**Zea mays Aldehyde dehydrogenase family 7 member B4 (ZEAMMB73_Zm00001d005818)**

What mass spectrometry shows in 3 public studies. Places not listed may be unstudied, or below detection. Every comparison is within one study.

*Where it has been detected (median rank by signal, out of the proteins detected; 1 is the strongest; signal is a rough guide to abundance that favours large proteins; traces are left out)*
* root | no. 680 of 1200 (1 study)

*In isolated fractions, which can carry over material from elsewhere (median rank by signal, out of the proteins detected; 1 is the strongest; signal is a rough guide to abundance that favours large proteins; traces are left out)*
* leaf, depleted of abundant proteins | no. 520 of 2100 (1 study)

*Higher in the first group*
* callus induced from immature embryo (one month) vs immature embryo, in callus induced in culture from immature zygotic embryos of maize Tuxpeño VS-535 vs immature zygotic embryos of maize Tuxpeño VS-535: 1.9× (n=3)
* drought (10 days) vs well-watered, in inbred B73, in RuBisCO-depleted leaf extracts of maize inbred B73: 2.3× (n=3)